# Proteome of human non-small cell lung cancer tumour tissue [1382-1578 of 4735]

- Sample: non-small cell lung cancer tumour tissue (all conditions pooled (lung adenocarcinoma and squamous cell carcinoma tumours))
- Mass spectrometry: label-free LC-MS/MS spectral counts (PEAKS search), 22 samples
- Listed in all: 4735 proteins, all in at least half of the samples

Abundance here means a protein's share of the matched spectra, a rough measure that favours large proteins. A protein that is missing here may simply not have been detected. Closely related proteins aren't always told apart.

STIM1 [Q13586]: 0.02%; NOP58 [Q9Y2X3]: 0.02%; TP53BP1 [Q12888]: 0.02%; RPS14 [P62263]: 0.02%; GGH [Q92820]: 0.02%; DRG1 [Q9Y295]: 0.02%; PLD3 [Q8IV08]: 0.02%; SUB1 [P53999]: 0.019%; TWF1 [Q12792]: 0.019%; SH3KBP1 [Q96B97]: 0.019%; ARRB1 [P49407]: 0.019%; PLBD1 [Q6P4A8]: 0.019%; HSPE1 [P61604]: 0.019%; RAE1 [P78406]: 0.019%; SRRT [Q9BXP5]: 0.019%; RBP4 [P02753]: 0.019%; RTCA [O00442]: 0.019%; FKBP2 [P26885]: 0.019%; FHL1 [Q13642]: 0.019%; RHOC [P08134]: 0.019%; MESD [Q14696]: 0.019%; RAB3GAP1 [Q15042]: 0.019%; MPI [P34949]: 0.019%; RANBP3 [Q9H6Z4]: 0.019%.
BUB3 [O43684]: 0.019%; DDX19A [Q9NUU7]: 0.019%; MNDA [P41218]: 0.019%; RPL6 [Q02878]: 0.019%; LYZ [P61626]: 0.019%; SQSTM1 [Q13501]: 0.019%; SEPTIN10 [Q9P0V9]: 0.019%; CYB5B [O43169]: 0.019%; FXR1 [P51114]: 0.019%; GBP2 [P32456]: 0.019%; FAP [Q12884]: 0.019%; PSMD14 [O00487]: 0.019%; LAMTOR1 [Q6IAA8]: 0.019%; ENAH [Q8N8S7]: 0.019%; SLFN5 [Q08AF3]: 0.019%; HOOK3 [Q86VS8]: 0.019%; IRF2BP2 [Q7Z5L9]: 0.019%; NACA [E9PAV3]: 0.019%; NT5C2 [P49902]: 0.019%; GCA [P28676]: 0.019%; HPCAL1 [P37235]: 0.019%; SH3BGRL [O75368]: 0.019%; ARL3 [P36405]: 0.019%; SEPTIN8 [Q92599]: 0.019%.
IDH3B [O43837]: 0.019%; SNRNP40 [Q96DI7]: 0.019%; NAP1L4 [Q99733]: 0.019%; ARAP1 [Q96P48]: 0.019%; SUPT5H [O00267]: 0.019%; THOC2 [Q8NI27]: 0.019%; CTSH [P09668]: 0.019%; RALA [P11233]: 0.019%; ARF6 [P62330]: 0.019%; SPR [P35270]: 0.019%; CD44 [P16070]: 0.019%; PRPSAP1 [Q14558]: 0.019%; POGLUT3 [Q7Z4H8]: 0.019%; NUP160 [Q12769]: 0.019%; TSN [Q15631]: 0.019%; FDPS [P14324]: 0.019%; FEN1 [P39748]: 0.019%; ACADSB [P45954]: 0.019%; DNAJA2 [O60884]: 0.019%; CD109 [Q6YHK3]: 0.019%; RBM39 [Q14498]: 0.019%; RALY [Q9UKM9]: 0.019%; SBDS [Q9Y3A5]: 0.019%; MAGOH/MAGOHB [P61326]: 0.019%.
ZMPSTE24 [O75844]: 0.019%; ALDH1A3 [P47895]: 0.019%; MCCC2 [Q9HCC0]: 0.019%; SMC3 [Q9UQE7]: 0.019%; RAB18 [Q9NP72]: 0.018%; SERPINF2 [P08697]: 0.018%; ITPA [Q9BY32]: 0.018%; OSBPL8/OSBPL5 [Q9BZF1]: 0.018%; RIC8A [Q9NPQ8]: 0.018%; CDK5RAP3 [Q96JB5]: 0.018%; EIF4E [P06730]: 0.018%; COPS6 [Q7L5N1]: 0.018%; PPM1G [O15355]: 0.018%; HLA-DRB1 [P01911]: 0.018%; RAVER1 [Q8IY67]: 0.018%; UCHL5 [Q9Y5K5]: 0.018%; LAMB3 [Q13751]: 0.018%; PNPT1 [Q8TCS8]: 0.018%; OGT [O15294]: 0.018%; SLC25A6 [P12236]: 0.018%; APOBR [Q0VD83]: 0.018%; HIBCH [Q6NVY1]: 0.018%; TNXB [P22105]: 0.018%; RPL30 [P62888]: 0.018%.
TMOD3 [Q9NYL9]: 0.018%; DIABLO [Q9NR28]: 0.018%; MAN2A1 [Q16706]: 0.018%; LAMC2 [Q13753]: 0.018%; UBA5 [Q9GZZ9]: 0.018%; PMPCB [O75439]: 0.018%; KRT5 [P13647]: 0.018%; UBXN1 [Q04323]: 0.018%; UBE2K [P61086]: 0.018%; KPNA3 [O00505]: 0.018%; WDR11 [Q9BZH6]: 0.018%; ARID1A [O14497]: 0.018%; MTOR [P42345]: 0.018%; UFD1 [Q92890]: 0.018%; TACC1 [O75410]: 0.018%; MCM2 [P49736]: 0.018%; OAS3 [Q9Y6K5]: 0.018%; ZW10 [O43264]: 0.018%; SF1 [Q15637]: 0.018%; NDUFA10 [O95299]: 0.018%; HLA-C [P10321]: 0.018%; CTBP1 [Q13363]: 0.018%; RPS21 [P63220]: 0.018%; PDLIM4 [P50479]: 0.018%.
BID [P55957]: 0.018%; SDCBP [O00560]: 0.018%; HEBP2 [Q9Y5Z4]: 0.018%; DDT [P30046]: 0.018%; CUL5 [Q93034]: 0.018%; HP1BP3 [Q5SSJ5]: 0.018%; CUL3 [Q13618]: 0.018%; S100A10 [P60903]: 0.018%; SMCHD1 [A6NHR9]: 0.018%; CLPTM1 [O96005]: 0.018%; LGMN [Q99538]: 0.018%; LRG1 [P02750]: 0.018%; CSNK2B [P67870]: 0.018%; NUTF2 [P61970]: 0.018%; ASMTL [O95671]: 0.018%; ARL1 [P40616]: 0.018%; PSAP [P07602]: 0.018%; DTX3L [Q8TDB6]: 0.018%; TCOF1 [Q13428]: 0.018%; RAI14 [Q9P0K7]: 0.018%; TPD52 [P55327]: 0.018%; SAMM50 [Q9Y512]: 0.018%; SYMPK [Q92797]: 0.018%; PCCB [P05166]: 0.018%.
PRKAG1 [P54619]: 0.018%; MCM7 [P33993]: 0.018%; IFIT3 [O14879]: 0.018%; OSTF1 [Q92882]: 0.018%; IAH1 [Q2TAA2]: 0.018%; BIN2 [Q9UBW5]: 0.018%; AGO2 [Q9UKV8]: 0.018%; OPLAH [O14841]: 0.018%; GAK [O14976]: 0.018%; HNRNPH3 [P31942]: 0.018%; USP47 [Q96K76]: 0.018%; MTREX [P42285]: 0.018%; PRKAA1 [Q13131]: 0.018%; HNRNPLL [Q8WVV9]: 0.018%; CLC [Q05315]: 0.018%; SCYL1 [Q96KG9]: 0.018%; TRIP6 [Q15654]: 0.018%; ACSF2 [Q96CM8]: 0.017%; MOV10 [Q9HCE1]: 0.017%; NDRG3 [Q9UGV2]: 0.017%; ST13/ST13P4 [P50502]: 0.017%; MIF [P14174]: 0.017%; ORM1 [P02763]: 0.017%; NCF2 [P19878]: 0.017%.
RRAGC [Q9HB90]: 0.017%; RCN2 [Q14257]: 0.017%; ERLEC1 [Q96DZ1]: 0.017%; TAPBP [O15533]: 0.017%; PDLIM2 [Q96JY6]: 0.017%; RBM14 [Q96PK6]: 0.017%; IGLC2/IGLC3 [P0DOY2]: 0.017%; ABI1 [Q8IZP0]: 0.017%; ATXN10 [Q9UBB4]: 0.017%; KIF13B [Q9NQT8]: 0.017%; EPS8L2 [Q9H6S3]: 0.017%; MYO6 [Q9UM54]: 0.017%; NPC2 [P61916]: 0.017%; DLG1 [Q12959]: 0.017%; SYNPO2 [Q9UMS6]: 0.017%; HDAC1 [Q13547]: 0.017%; SEC61A1 [P61619]: 0.017%; PRKCD [Q05655]: 0.017%; CORO1C [Q9ULV4]: 0.017%; DNAJB1 [P25685]: 0.017%; SYAP1 [Q96A49]: 0.017%; STAT2 [P52630]: 0.017%; TP53I3 [Q53FA7]: 0.017%; FECH [P22830]: 0.017%.
CCAR1 [Q8IX12]: 0.017%; YBX1 [P67809]: 0.017%; NAGA [P17050]: 0.017%; GLRX [P35754]: 0.017%; SSR1 [P43307]: 0.017%.